Serine racemase (SRR), Homo sapiens [Q9GZT4] (entries 1 to 181 of 362)

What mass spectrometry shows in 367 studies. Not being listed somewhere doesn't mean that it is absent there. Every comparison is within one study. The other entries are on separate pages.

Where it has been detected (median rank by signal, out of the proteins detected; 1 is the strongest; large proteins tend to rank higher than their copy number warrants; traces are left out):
- midbrain organoids | no. 720 of 2500 (1 study)
- bronchoalveolar lavage fluid | no. 1100 of 4600 (1 study)
- LGG275 astrocytoma cells | no. 1200 of 5300 (1 study)
- NCI-H660 cells | no. 1800 of 9500 (1 study)
- mesenchymal stem cells | no. 1700 of 7500 (1 study)
- HMEC-1 cells | no. 1200 of 3300 (1 study)
- cortical organoids | no. 1500 of 4900 (4 studies, 1400 to 1600)
- iPSC-derived midbrain dopaminergic neurons | no. 1900 of 6800 (2 studies, 1500 to 2200)
- prostate cancer organoids | no. 1900 of 7100 (1 study)
- retinal pigment epithelium | no. 2000 of 7100 (1 study)
- iPSC-derived neurons | no. 2100 of 8100 (3 studies, 1700 to 2900)
- cerebral organoids | no. 2000 of 6800 (5 studies, 1100 to 2400)
- synovial fibroblasts | no. 1900 of 6000 (1 study)
- neural stem cell spheroids | no. 1300 of 2600 (1 study)
- neural stem cells | no. 2200 of 8400 (2 studies, 2100 to 2300)
- olfactory bulb | no. 1400 of 3000 (2 studies, 990 to 1700)
- BEAS-2B cells | no. 1800 of 5100 (2 studies, 920 to 2700)
- IMR-90 cells | no. 2200 of 7500 (1 study)
- pluripotent stem cell-derived neurons | no. 1600 of 4100 (1 study)
- medulloblastoma tumor | no. 2300 of 8300 (1 study)
- teratoma | no. 1500 of 3400 (1 study)
- iPSC-derived dopaminergic neurons | no. 2400 of 8800 (1 study)
- ReN-derived astrocytes | no. 1300 of 2300 (1 study)
- HFFF2 cells | no. 2100 of 6700 (1 study)
- anterior lens capsule | no. 1900 of 5500 (1 study)
- diffuse intrinsic pontine glioma cells | no. 1700 of 4100 (1 study)
- KARPAS-45 cells | no. 1600 of 3400 (1 study)
- brain organoids (Homo sapiens with Oropouche virus) | no. 2000 of 5200 (1 study)
- glioblastoma cells | no. 2300 of 6800 (4 studies, 1700 to 4700)
- bone marrow mesenchymal stromal cells | no. 2200 of 5800 (1 study)
- iPSC-derived cortical neurons | no. 2200 of 5500 (2 studies, 1400 to 2900)
- dentate gyrus | no. 2000 of 4900 (1 study)
- differentiated neural progenitor cells | no. 2300 of 5900 (1 study)
- Ishikawa cells | no. 2200 of 5400 (2 studies, 1900 to 2400)
- LNCaP cells | no. 2300 of 6300 (5 studies, 1200 to 3300)
- middle temporal gyrus | no. 1700 of 3200 (1 study)
- dental pulp stem cells | no. 2000 of 4400 (1 study)
- white matter | no. 2200 of 5200 (2 studies, 1300 to 3200)
- frontal lobe | no. 1700 of 3000 (1 study)
- HEK293 Flp-In cells | no. 2900 of 8400 (1 study)
- cardiac organoids | no. 2300 of 5200 (2 studies, 1200 to 3300)
- cardiac microtissue | no. 1800 of 3300 (1 study)
- brain | no. 2200 of 4900 (4 studies, 1300 to 2900)
- hippocampus | no. 2100 of 4100 (2 studies, 2000 to 2100)
- soleus muscle | no. 2400 of 5800 (1 study)
- cortical neurons | no. 1500 of 2200 (1 study)
- neurons | no. 2500 of 5800 (1 study)
- brainstem | no. 2100 of 4000 (1 study)
- double-positive cells | no. 2500 of 5800 (1 study)
- cytotrophoblast progenitor cells | no. 1800 of 2900 (1 study)
- brainstem organoids | no. 1800 of 3000 (1 study)
- cerebellum | no. 2100 of 3900 (1 study)
- high-grade glioma | no. 2300 of 4600 (1 study)
- sensorimotor cortex | no. 1900 of 3200 (1 study)
- iPSC-derived astrocytes (Homo sapiens with JC polyomavirus) | no. 2900 of 7600 (1 study)
- HMC3 cells | no. 3000 of 8200 (1 study)
- iPSC-derived macrophages | no. 2900 of 7200 (2 studies, 1300 to 4400)
- fibroblasts | no. 2600 of 6000 (2 studies, 2200 to 3100)
- iPSC-derived retinal pigment epithelium | no. 2900 of 7600 (1 study)
- iPSC-derived neural cells | no. 3100 of 8300 (1 study)
- skin fibroblasts | no. 2200 of 4100 (5 studies, 600 to 2400)
- skeletal muscle myotubes | no. 2000 of 3300 (1 study)
- ventricular zone | no. 1700 of 2600 (1 study)
- intestinal epithelial cell monolayers | no. 2600 of 5500 (1 study)
- hippocampal graft (Homo sapiens with Mus musculus) | no. 3000 of 7600 (1 study)
- occipital cortex | no. 2100 of 3800 (1 study)
- endothelial colony forming cells | no. 3200 of 8300 (1 study)
- valve interstitial cells | no. 3100 of 7600 (1 study)
- dermal fibroblasts | no. 2700 of 5800 (6 studies, 2100 to 3800)
- HFFF2 cells (Homo sapiens with Human betaherpesvirus 5) | no. 2900 of 6800 (1 study)
- U-87 MG cells | no. 3000 of 7400 (3 studies, 2000 to 3800)
- medulla oblongata | no. 1900 of 2900 (1 study)
- medulloblastoma | no. 3100 of 7700 (2 studies, 2300 to 4000)
- cardiac fibroblasts | no. 2200 of 3900 (1 study)
- cultured adipocytes | no. 2800 of 6000 (1 study)
- neural progenitor cells | no. 2900 of 6500 (4 studies, 1500 to 5000)
- iPSC-derived astrocytes | no. 3000 of 6900 (3 studies, 1100 to 4000)
- fibroblasts (Homo sapiens with Murine respirovirus) | no. 3100 of 7300 (1 study)
- induced neurons | no. 3000 of 6700 (4 studies, 2000 to 3500)
- temporal lobe | no. 2200 of 3800 (1 study)
- temporal cortex | no. 2500 of 4800 (2 studies, 2100 to 3000)
- iPSC-derived neuronal cells | no. 3200 of 7600 (1 study)
- MIA PaCa-2 cells | no. 3000 of 6800 (5 studies, 1900 to 4200)
- myotubes | no. 2500 of 4800 (1 study)
- UM-UC-3 cells | no. 2000 of 3100 (1 study)
- Tig120 fibroblasts | no. 2200 of 3500 (1 study)
- olfactory neuroepithelial cells | no. 2000 of 2900 (1 study)
- SUP-T1 cells | no. 2100 of 3100 (1 study)
- myoblasts | no. 2200 of 3400 (1 study)
- iPSC-derived cardiomyocytes | no. 3000 of 6500 (3 studies, 1900 to 5800)
- nasal epithelium ALI culture | no. 2400 of 4300 (1 study)
- CD8+ CAR-T cells | no. 3000 of 6400 (1 study)
- RPE-1 cells | no. 2600 of 4600 (1 study)
- keratinocytes | no. 2500 of 4300 (1 study)
- organotypic epidermis | no. 3100 of 6700 (1 study)
- lentoid bodies | no. 3600 of 8700 (1 study)
- differentiated neurons | no. 2200 of 3200 (1 study)
- RC-K8 cells | no. 3400 of 7800 (1 study)
- motor cortex | no. 2100 of 3000 (1 study)
- nasal epithelium ALI culture (Homo sapiens with Severe acute respiratory syndrome coronavirus 2) | no. 2500 of 4300 (1 study)
- HFFF-TERT fibroblasts (Homo sapiens with Human betaherpesvirus 5) | no. 3200 of 7000 (2 studies, 2500 to 3900)
- prostate cancer cells | no. 3800 of 9600 (1 study)
- HEK293T cells | no. 3300 of 7300 (16 studies, middle half 2600 to 4700)
- myoblasts (Homo sapiens with Zika virus) | no. 2300 of 3300 (1 study)
- neuroepithelial stem cells | no. 2300 of 3200 (1 study)
- PC-3 cells | no. 3300 of 6900 (3 studies, 2300 to 4300)
- telencephalic organoids | no. 3000 of 5900 (1 study)
- P12-ICHIKAWA cells | no. 2300 of 3300 (1 study)
- kidney tubulointerstitium | no. 3300 of 6800 (1 study)
- U251 cells | no. 2900 of 5400 (1 study)
- choroid plexus organoids | no. 3200 of 6300 (1 study)
- pancreatic duct-like organoids | no. 2900 of 5200 (2 studies, 2400 to 3300)
- jejunal enteroids | no. 3300 of 6700 (1 study)
- A549 cells (Homo sapiens with Influenza A virus) | no. 3400 of 7300 (2 studies, 3200 to 3700)
- cancer-associated fibroblasts | no. 3300 of 6700 (2 studies, 2800 to 3800)
- premotor cortex | no. 2500 of 3700 (1 study)
- cardiac endothelial cells | no. 3800 of 8400 (1 study)
- prefrontal cortex | no. 3800 of 8500 (1 study)
- kidney organoids | no. 2400 of 3500 (1 study)
- WaGa cells (Homo sapiens with Merkel cell polyomavirus) | no. 2700 of 4200 (1 study)
- adipocytes | no. 2500 of 3700 (2 studies, 2100 to 3000)
- HUVEC-CS cells | no. 3200 of 5900 (1 study)
- meibomian gland carcinoma cells | no. 2500 of 3800 (1 study)
- granulosa cells | no. 2800 of 4600 (1 study)
- hTERT RPE-1 cells | no. 3700 of 7800 (2 studies, 3000 to 4300)
- SEM cells | no. 3800 of 8100 (1 study)
- MM.1S cells | no. 3500 of 7000 (3 studies, 2500 to 4900)
- liver endothelial cells | no. 3900 of 8400 (1 study)
- cancer cell lines | no. 3600 of 7300 (1 study)
- SK-MEL-239 cells | no. 2900 of 4700 (1 study)
- mesangial cells | no. 3600 of 6800 (1 study)
- MCF-7 cells | no. 3400 of 6400 (9 studies, middle half 2700 to 3800)
- Huh7 cells | no. 4300 of 9800 (3 studies, 4300 to 6500)
- frontal cortex | no. 3100 of 5300 (2 studies, 2500 to 3800)
- HaCaT cells | no. 4000 of 8400 (3 studies, 3700 to 4900)
- iPSC-derived midbrain progenitor cells | no. 3500 of 6700 (1 study)
- HFFF-TERT fibroblasts (Homo sapiens with human cytomegalovirus) | no. 3300 of 5800 (1 study)
- microglia | no. 3700 of 7200 (1 study)
- Caco-2 cells | no. 3200 of 5200 (3 studies, 3200 to 4900)
- LS174T cells | no. 3400 of 6000 (1 study)
- SH-SY5Y cells | no. 3800 of 7500 (11 studies, middle half 2900 to 4300)
- KURAMOCHI cells | no. 3200 of 5100 (1 study)
- OV81.2 cells | no. 3800 of 7200 (1 study)
- kidney tubular epithelial cells | no. 4300 of 9200 (1 study)
- breast | no. 3900 of 7300 (1 study)
- lung microvascular endothelial cells | no. 3100 of 4600 (1 study)
- right atrium | no. 3300 of 5200 (2 studies)
- aortic endothelial cells | no. 4200 of 8600 (1 study)
- A549 cells (Homo sapiens with Influenza B virus) | no. 3400 of 5300 (1 study)
- A549 cells | no. 4000 of 7500 (11 studies, middle half 3100 to 4400)
- HaCaT cells (Homo sapiens with Human alphaherpesvirus 1) | no. 3500 of 5800 (1 study)
- HUVEC | no. 4000 of 7500 (4 studies, 3500 to 4500)
- lung endothelial cells | no. 4300 of 8500 (1 study)
- MDA-MB-231 cells | no. 4200 of 7900 (2 studies, 3900 to 4400)
- PSN1 cells | no. 4400 of 8900 (1 study)
- BJ-5ta cells | no. 3800 of 6400 (1 study)
- myocardium | no. 3700 of 6000 (1 study)
- embryoid bodies | no. 4000 of 7200 (1 study)
- glioma stem cells | no. 4400 of 8500 (2 studies, 4300 to 4500)
- DKFZ-BT66 cells | no. 3600 of 5700 (1 study)
- foreskin fibroblasts | no. 4100 of 7200 (1 study)
- Ewing sarcoma cells | no. 4100 of 7300 (1 study)
- pancreatic islets | no. 4000 of 6900 (1 study)
- MV4-11 cells | no. 4300 of 8100 (2 studies, 3900 to 4700)
- aortic smooth muscle cells | no. 3500 of 5300 (1 study)
- skin tumor | no. 3900 of 6500 (1 study)
- LP-1 cells | no. 4400 of 8100 (1 study)
- brain endothelial cells | no. 4500 of 8500 (1 study)
- HAP1 cells | no. 4300 of 7800 (4 studies, 3800 to 4700)
- MelJuSo cells | no. 4000 of 6700 (1 study)
- Ewing sarcoma xenograft tumors (Homo sapiens with Mus musculus) | no. 3700 of 5600 (1 study)
- LPS141 cells | no. 4000 of 6600 (1 study)
- left ventricle | no. 3900 of 6200 (3 studies, 3200 to 5000)
- cerebral cortex | no. 3700 of 5600 (3 studies, 3600 to 4400)
- THP-1 cells | no. 3900 of 6200 (2 studies, 3600 to 4200)
- MRC-5 cells | no. 3900 of 5900 (1 study)
- A549 cells (Homo sapiens with Human adenovirus C serotype 5) | no. 3800 of 5600 (1 study)
- HEK293 cells | no. 4300 of 7300 (15 studies, middle half 3900 to 4600)
- RKO cells | no. 4100 of 6600 (2 studies, 3300 to 4900)
- LNCaP AI cells | no. 4200 of 6700 (1 study)
- kidney endothelial cells | no. 4700 of 8500 (1 study)